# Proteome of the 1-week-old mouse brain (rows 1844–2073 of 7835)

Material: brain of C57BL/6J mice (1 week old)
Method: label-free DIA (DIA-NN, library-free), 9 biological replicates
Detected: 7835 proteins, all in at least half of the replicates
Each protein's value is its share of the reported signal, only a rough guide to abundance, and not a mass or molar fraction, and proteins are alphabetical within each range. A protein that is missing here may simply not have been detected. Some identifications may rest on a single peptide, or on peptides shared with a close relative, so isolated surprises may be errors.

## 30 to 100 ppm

| Gene | Protein id | Protein |
| --- | --- | --- |
| Aarsd1 | Q3THG9 | Alanyl-tRNA editing protein Aarsd1 |
| Abcb9 | Q9JJ59 | ABC-type oligopeptide transporter ABCB9 |
| Abhd12 | Q99LR1 | Lysophosphatidylserine lipase ABHD12 |
| Ablim1 | Q8K4G5 | Actin-binding LIM protein 1 |
| Acadsb | Q9DBL1 | Short/branched chain specific acyl-CoA dehydrogenase, mitochondrial |
| Acot9 | Q9R0X4 | Acyl-coenzyme A thioesterase 9, mitochondrial |
| Acsm1 | Q91VA0 | Acyl-coenzyme A synthetase ACSM1, mitochondrial |
| Actr10 | Q9QZB7 | Actin-related protein 10 |
| Afg3l2 | Q8JZQ2 | Mitochondrial inner membrane m-AAA protease component AFG3L2 |
| Agap3 | Q8VHH5 | Arf-GAP with GTPase, ANK repeat and PH domain-containing protein 3 |
| Agfg1 | Q8K2K6 | Arf-GAP domain and FG repeat-containing protein 1 |
| Agpat3 | Q9D517 | 1-acyl-sn-glycerol-3-phosphate acyltransferase gamma |
| Aifm1 | Q9Z0X1 | Apoptosis-inducing factor 1, mitochondrial |
| Ak2 | Q9WTP6 | Adenylate kinase 2, mitochondrial |
| Akap7 | Q7TN79 | A-kinase anchor protein 7 isoform gamma |
| Aldh4a1 | Q8CHT0 | Delta-1-pyrroline-5-carboxylate dehydrogenase, mitochondrial |
| Ap3m1 | Q9JKC8 | AP-3 complex subunit mu-1 |
| Aplp1 | Q03157 | Amyloid beta precursor like protein 1 |
| Arhgap21 | Q6DFV3 | Rho GTPase-activating protein 21 |
| Arhgef2 | Q60875 | Rho guanine nucleotide exchange factor 2 |
| Asl | Q91YI0 | Argininosuccinate lyase |
| Atp2b2 | Q9R0K7 | Plasma membrane calcium-transporting ATPase 2 |
| Atrip | Q8BMG1 | ATR-interacting protein |
| Baiap2 | Q8BKX1 | BAR/IMD domain-containing adapter protein 2 |
| Bles03 | Q8VD62 | UPF0696 protein C11orf68 homolog |
| Blvrb | Q923D2 | Flavin reductase (NADPH) |
| Cap2 | Q9CYT6 | Adenylyl cyclase-associated protein 2 |
| Cbln1 | Q9R171 | Cerebellin-1 |
| Cbs | Q91WT9 | Cystathionine beta-synthase |
| Ccdc6 | D3YZP9 | Coiled-coil domain-containing protein 6 |
| Cdc42bpa | Q3UU96 | Serine/threonine-protein kinase MRCK alpha |
| Cdc5l | Q6A068 | Cell division cycle 5-like protein |
| Cds2 | Q99L43 | Phosphatidate cytidylyltransferase 2 |
| Celsr3 | Q91ZI0 | Cadherin EGF LAG seven-pass G-type receptor 3 |
| Ciapin1 | Q8WTY4 | Anamorsin |
| Clcn4 | Q61418 | H(+)/Cl(-) exchange transporter 4 |
| Clpp | O88696 | ATP-dependent Clp protease proteolytic subunit, mitochondrial |
| Clu | Q06890 | Clusterin |
| Cntnap5c | Q0V8T7 | Contactin-associated protein like 5-3 |
| Commd9 | Q8K2Q0 | COMM domain-containing protein 9 |
| Comt | O88587 | Catechol O-methyltransferase |
| Cops7a | Q9CZ04 | COP9 signalosome complex subunit 7a |
| Cpsf1 | Q9EPU4 | Cleavage and polyadenylation specificity factor subunit 1 |
| Crabp1 | P62965 | Cellular retinoic acid-binding protein 1 |
| Cracd | Q5PR69 | Capping protein-inhibiting regulator of actin dynamics |
| Ctnnd2 | O35927 | Catenin delta-2 |
| Dctn4 | Q8CBY8 | Dynactin subunit 4 |
| Dnajb11 | Q99KV1 | DnaJ homolog subfamily B member 11 |
| Dnajc7 | Q9QYI3 | DnaJ homolog subfamily C member 7 |
| Dnajc8 | Q6NZB0 | DnaJ homolog subfamily C member 8 |
| Dpp6 | Q9Z218 | A-type potassium channel modulatory protein DPP6 |
| Eci2 | Q9WUR2 | Enoyl-CoA delta isomerase 2 |
| Edc4 | Q3UJB9 | Enhancer of mRNA-decapping protein 4 |
| Efnb3 | O35393 | Ephrin-B3 |
| Eif1ax | Q8BMJ3 | Eukaryotic translation initiation factor 1A, X-chromosomal |
| Eif4g3 | Q80XI3 | Eukaryotic translation initiation factor 4 gamma 3 |
| Elp1 | Q7TT37 | Elongator complex protein 1 |
| Emc8 | O70378 | ER membrane protein complex subunit 8 |
| Emid1 | Q91VF5 | EMI domain-containing protein 1 |
| Eny2 | Q9JIX0 | Transcription and mRNA export factor ENY2 |
| Ephb3 | P54754 | Ephrin type-B receptor 3 |
| Epn1 | Q80VP1 | Epsin-1 |
| Ethe1 | Q9DCM0 | Persulfide dioxygenase ETHE1, mitochondrial |
| Evl | P70429 | Ena/VASP-like protein |
| Exoc2 | Q9D4H1 | Exocyst complex component 2 |
| Fads2 | Q9Z0R9 | Acyl-CoA 6-desaturase |
| Fam136a | Q9CR98 | Protein FAM136A |
| Fam162a | Q9D6U8 | Protein FAM162A |
| Fam171a2 | A2A699 | Protein FAM171A2 |
| Flot2 | Q60634 | Flotillin-2 |
| Fsd1l | Q8BYN5 | FSD1-like protein |
| Gabrb3 | P63080 | Gamma-aminobutyric acid receptor subunit beta-3 |
| Galk1 | Q9R0N0 | Galactokinase |
| Gapvd1 | Q6PAR5 | GTPase-activating protein and VPS9 domain-containing protein 1 |
| Glrx | Q9QUH0 | Glutaredoxin-1 |
| Glrx5 | Q80Y14 | Glutaredoxin-related protein 5, mitochondrial |
| Gmip | Q6PGG2 | GEM-interacting protein |
| Gpc1 | Q9QZF2 | Glypican-1 |
| Grm5 | Q3UVX5 | Metabotropic glutamate receptor 5 |
| Grpel1 | Q99LP6 | GrpE protein homolog 1, mitochondrial |
| Gsn | P13020 | Gelsolin |
| Gtf2i | Q9ESZ8 | General transcription factor II-I |
| Guk1 | Q64520 | Guanylate kinase |
| Hagh | Q99KB8 | Hydroxyacylglutathione hydrolase, mitochondrial |
| Hgsnat | Q3UDW8 | Heparan-alpha-glucosaminide N-acetyltransferase |
| Hmgcl | P38060 | Hydroxymethylglutaryl-CoA lyase, mitochondrial |
| Hmox2 | O70252 | Heme oxygenase 2 |
| Homer1 | Q9Z2Y3 | Homer protein homolog 1 |
| Hook3 | Q8BUK6 | Protein Hook homolog 3 |
| Hspa2 | P17156 | Heat shock-related 70 kDa protein 2 |
| Htt | P42859 | Huntingtin |
| Ift172 | Q6VH22 | Intraflagellar transport protein 172 homolog |
| Igsf8 | Q8R366 | Immunoglobulin superfamily member 8 |
| Impdh1 | P50096 | Inosine-5'-monophosphate dehydrogenase 1 |
| Inpp1 | P49442 | Inositol polyphosphate 1-phosphatase |
| Ipo4 | Q8VI75 | Importin-4 |
| Itpa | Q9D892 | Inosine triphosphate pyrophosphatase |
| Kif1a | P33173 | Kinesin-like protein KIF1A |
| Kif3b | Q61771 | Kinesin-like protein KIF3B |
| Krt1 | P04104 | Keratin, type II cytoskeletal 1 |
| Ktn1 | Q61595 | Kinectin |
| Lamtor2 | Q9JHS3 | Ragulator complex protein LAMTOR2 |
| Larp1 | Q6ZQ58 | La-related protein 1 |
| Lgalsl | Q8VED9 | Galectin-related protein |
| Lin7a | Q8JZS0 | Protein lin-7 homolog A |
| Lrp2 | A2ARV4 | Low-density lipoprotein receptor-related protein 2 |
| Lsm14a | Q8K2F8 | Protein LSM14 homolog A |
| M6pr | P24668 | Cation-dependent mannose-6-phosphate receptor |
| Maged2 | Q9ER67 | MAGE family member D2 |
| Map2k2 | Q63932 | Dual specificity mitogen-activated protein kinase kinase 2 |
| Map2k6 | P70236 | Dual specificity mitogen-activated protein kinase kinase 6 |
| Mapk9 | Q9WTU6 | Mitogen-activated protein kinase 9 |
| Mast1 | Q9R1L5 | Microtubule-associated serine/threonine-protein kinase 1 |
| Mcrip1 | Q3UGS4 | Mapk-regulated corepressor-interacting protein 1 |
| Mecp2 | Q9Z2D6 | Methyl-CpG-binding protein 2 |
| Metap1 | Q8BP48 | Methionine aminopeptidase 1 |
| Metap2 | O08663 | Methionine aminopeptidase 2 |
| Micos13 | Q8R404 | MICOS complex subunit MIC13 |
| Mpi | Q924M7 | Mannose-6-phosphate isomerase |
| Msmo1 | Q9CRA4 | Methylsterol monooxygenase 1 |
| mt-Co3 | P00416 | Cytochrome c oxidase subunit 3 |
| Mtap | Q9CQ65 | S-methyl-5'-thioadenosine phosphorylase |
| Myo1b | P46735 | Unconventional myosin-Ib |
| Mysm1 | Q69Z66 | Deubiquitinase MYSM1 |
| Naxd | Q9CZ42 | ATP-dependent (S)-NAD(P)H-hydrate dehydratase |
| Ncln | Q8VCM8 | BOS complex subunit NCLN |
| Nfix | P70257 | Nuclear factor 1 X-type |
| Nfu1 | Q9QZ23 | NFU1 iron-sulfur cluster scaffold homolog, mitochondrial |
| Nit2 | Q9JHW2 | Omega-amidase NIT2 |
| Nomo1 | Q6GQT9 | BOS complex subunit NOMO1 |
| Nop58 | Q6DFW4 | Nucleolar protein 58 |
| Nploc4 | P60670 | Nuclear protein localization protein 4 homolog |
| Numbl | O08919 | Numb-like protein |
| Ociad1 | Q9CRD0 | OCIA domain-containing protein 1 |
| Ostc | Q78XF5 | Oligosaccharyltransferase complex subunit OSTC |
| Pabpc4 | Q6PHQ9 | Polyadenylate-binding protein |
| Pcca | Q91ZA3 | Propionyl-CoA carboxylase alpha chain, mitochondrial |
| Pdcd11 | Q6NS46 | Protein RRP5 homolog |
| Pdcd6ip | Q9WU78 | Programmed cell death 6-interacting protein |
| Pde1b | Q01065 | Dual specificity calcium/calmodulin-dependent 3',5'-cyclic nucleotide phosphodiesterase 1B |
| Pgm3 | Q9CYR6 | Phosphoacetylglucosamine mutase |
| Phyhip | Q8K0S0 | Phytanoyl-CoA hydroxylase-interacting protein |
| Plgrkt | Q9D3P8 | Plasminogen receptor (KT) |
| Ppfia2 | Q8BSS9 | Liprin-alpha-2 |
| Ppl | Q9R269 | Periplakin |
| Ppm1b | P36993 | Protein phosphatase 1B |
| Ppp1r1a | Q9ERT9 | Protein phosphatase 1 regulatory subunit 1A |
| Ppp1r1b | Q60829 | Protein phosphatase 1 regulatory subunit 1B |
| Pqbp1 | Q91VJ5 | Polyglutamine-binding protein 1 |
| Preb | Q9WUQ2 | Guanine nucleotide-exchange factor SEC12 |
| Prkcg | P63318 | Protein kinase C gamma type |
| Prrt1 | O35449 | Proline-rich transmembrane protein 1 |
| Prrt2 | E9PUL5 | Proline-rich transmembrane protein 2 |
| Psph | Q99LS3 | Phosphoserine phosphatase |
| Purg | Q8R4E6 | Purine-rich element-binding protein gamma |
| Rab4a | P56371 | Ras-related protein Rab-4A |
| Rab4b | Q91ZR1 | Ras-related protein Rab-4B |
| Rev1 | Q920Q2 | DNA repair protein REV1 |
| Rnasek | Q8K3C0 | Ribonuclease kappa |
| Rnf20 | Q5DTM8 | E3 ubiquitin-protein ligase BRE1A |
| Rnh1 | Q91VI7 | Ribonuclease inhibitor |
| Rrp1 | P56183 | Ribosomal RNA processing protein 1 homolog A |
| Rsu1 | Q01730 | Ras suppressor protein 1 |
| Sacm1l | Q9EP69 | Phosphatidylinositol-3-phosphatase SAC1 |
| Scamp3 | O35609 | Secretory carrier-associated membrane protein 3 |
| Scarb2 | O35114 | Lysosome membrane protein 2 |
| Sec24c | G3X972 | Sec24-related gene family, member C (S. cerevisiae) |
| Selenom | Q8VHC3 | Selenoprotein M |
| Sephs1 | Q8BH69 | Selenide, water dikinase 1 |
| Serinc1 | Q9QZI8 | Serine incorporator 1 |
| Sestd1 | Q80UK0 | SEC14 domain and spectrin repeat-containing protein 1 |
| Sez6l2 | Q4V9Z5 | Seizure 6-like protein 2 |
| Sf3a2 | Q62203 | Splicing factor 3A subunit 2 |
| Sf3b6 | P59708 | Splicing factor 3B subunit 6 |
| Sgip1 | Q8VD37 | SH3-containing GRB2-like protein 3-interacting protein 1 |
| Slc16a1 | P53986 | Monocarboxylate transporter 1 |
| Slc17a7 | Q3TXX4 | Vesicular glutamate transporter 1 |
| Slc25a18 | Q9DB41 | Mitochondrial glutamate carrier 2 |
| Slc25a20 | Q9Z2Z6 | Mitochondrial carnitine/acylcarnitine carrier protein |
| Smarca4 | Q3TKT4 | SWI/SNF-related matrix-associated actin-dependent regulator of chromatin subfamily A member 4 |
| Smarca5 | Q91ZW3 | SWI/SNF-related matrix-associated actin-dependent regulator of chromatin subfamily A member 5 |
| Smu1 | Q3UKJ7 | WD40 repeat-containing protein SMU1 |
| Snap29 | Q9ERB0 | Synaptosomal-associated protein 29 |
| Snrnp40 | Q6PE01 | U5 small nuclear ribonucleoprotein 40 kDa protein |
| Snx1 | Q9WV80 | Sorting nexin-1 |
| Snx4 | Q91YJ2 | Sorting nexin-4 |
| Son | Q9QX47 | Protein SON |
| Spink5 | Q148R4 | Serine peptidase inhibitor, Kazal type 5 |
| Srcin1 | Q9QWI6 | SRC kinase signaling inhibitor 1 |
| Srp54 | P14576 | Signal recognition particle subunit SRP54 |
| Stoml2 | Q99JB2 | Stomatin-like protein 2, mitochondrial |
| Strn | O55106 | Striatin |
| Strn3 | Q9ERG2 | Striatin-3 |
| Supt16h | Q920B9 | FACT complex subunit SPT16 |
| Syn3 | Q8JZP2 | Synapsin-3 |
| Syt5 | Q9R0N5 | Synaptotagmin-5 |
| Tbc1d10b | Q8BHL3 | TBC1 domain family member 10B |
| Tcerg1 | Q8CGF7 | Transcription elongation regulator 1 |
| Thada | A8C756 | tRNA (32-2'-O)-methyltransferase regulator THADA |
| Tmem109 | Q3UBX0 | Voltage-gated monoatomic cation channel TMEM109 |
| Tmem63b | Q3TWI9 | Mechanosensitive cation channel TMEM63B |
| Tmem65 | Q4VAE3 | Transmembrane protein 65 |
| Tmem9b | Q9JJR8 | Transmembrane protein 9B |
| Tnpo1 | Q8BFY9 | Transportin-1 |
| Tnr | Q8BYI9 | Tenascin-R |
| Tnxb | A0A5F8MPH8 | Tenascin XB |
| Tollip | Q9QZ06 | Toll-interacting protein |
| Tomm7 | Q9D173 | Mitochondrial import receptor subunit TOM7 homolog |
| Tpd52 | Q62393 | Tumor protein D52 |
| Trappc4 | Q9ES56 | Trafficking protein particle complex subunit 4 |
| Trappc5 | Q9CQA1 | Trafficking protein particle complex subunit 5 |
| Trio | Q0KL02 | Triple functional domain protein |
| Tsg101 | Q61187 | Tumor susceptibility gene 101 protein |
| Tusc3 | Q8BTV1 | Dolichyl-diphosphooligosaccharide--protein glycosyltransferase subunit TUSC3 |
| Uba3 | Q8C878 | NEDD8-activating enzyme E1 catalytic subunit |
| Ube2e3 | P52483 | Ubiquitin-conjugating enzyme E2 E3 |
| Ubl4a | P21126 | Ubiquitin-like protein 4A |
| Uggt1 | Q6P5E4 | UDP-glucose:glycoprotein glucosyltransferase 1 |
| Vasp | P70460 | Vasodilator-stimulated phosphoprotein |
| Vcl | Q64727 | Vinculin |
| Vps25 | Q9CQ80 | Vacuolar protein-sorting-associated protein 25 |
| Vps45 | P97390 | Vacuolar protein sorting-associated protein 45 |
| Vps4a | Q8VEJ9 | Vacuolar protein sorting-associated protein 4A |
| Vps4b | P46467 | Vacuolar protein sorting-associated protein 4B |
| Yes1 | Q04736 | Tyrosine-protein kinase Yes |
| Ythdf3 | Q8BYK6 | YTH domain-containing family protein 3 |
| Zdbf2 | Q5SS00 | DBF4-type zinc finger-containing protein 2 homolog |
| Znf326 | O88291 | DBIRD complex subunit ZNF326 |
| Znf706 | Q9D115 | Zinc finger protein 706 |
| Zwint | Q9CQU5 | Outer kinetochore KNL1 complex subunit ZWINT |